Proteins co-purifying with Flag-tagged MCU from human HEK293T cells

MCU is the pore-forming subunit of the mitochondrial calcium uniporter, the inner-membrane channel through which calcium enters the mitochondrial matrix. Human HEK293T cells stably expressing carboxy-terminally Flag-tagged MCU were lysed in 1% digitonin, a mild detergent that can keep membrane complexes intact. Proteins bound to anti-FLAG beads were compared with the same pull-down from control cells that lack Flag-tagged MCU. The study was testing whether MCU physically contacts respiratory Complex I, which it proposes promotes MCU turnover.

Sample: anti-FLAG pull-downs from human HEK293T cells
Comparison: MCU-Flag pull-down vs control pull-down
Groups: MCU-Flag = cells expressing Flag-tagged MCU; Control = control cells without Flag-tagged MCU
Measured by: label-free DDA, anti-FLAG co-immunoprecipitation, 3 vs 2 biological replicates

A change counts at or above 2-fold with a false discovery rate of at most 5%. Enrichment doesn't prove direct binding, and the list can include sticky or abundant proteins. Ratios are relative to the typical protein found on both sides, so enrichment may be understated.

Of 115 proteins tested, 9 were enriched.

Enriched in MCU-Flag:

| symbol | protein name | fold | consistent replicates |
| --- | --- | --- | --- |
| MCU | Calcium uniporter protein, mitochondrial | 13× | 3/3 |

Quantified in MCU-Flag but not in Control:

| gene | name | replicates detected |
| --- | --- | --- |
| NDUFA8 | NADH dehydrogenase [ubiquinone] 1 alpha subcomplex subunit 8 | 3/3 |
| COA5 | Cytochrome c oxidase assembly factor 5 | 3/3 |
| CALM3 | Calmodulin | 3/3 |
| NDUFA3 | NADH dehydrogenase [ubiquinone] 1 alpha subcomplex subunit 3 | 3/3 |
| HNRNPH1/HNRNPH2 | Heterogeneous nuclear ribonucleoprotein H | 3/3 |
| RPLP2 | Large ribosomal subunit protein P2 | 3/3 |
| TUBB | Tubulin beta chain | 3/3 |
| RPL23A | Large ribosomal subunit protein uL23 | 3/3 |

Complex I accessory subunits NDUFA8 and NDUFA3 were found only with tagged MCU, along with the cytochrome c oxidase assembly factor COA5 and calmodulin. MCU itself is the bait, so its enrichment is expected. Myosin-10, tubulin, ribosomal proteins and HNRNPH are frequent nonspecific binders in affinity pull-downs and may not be specific MCU partners.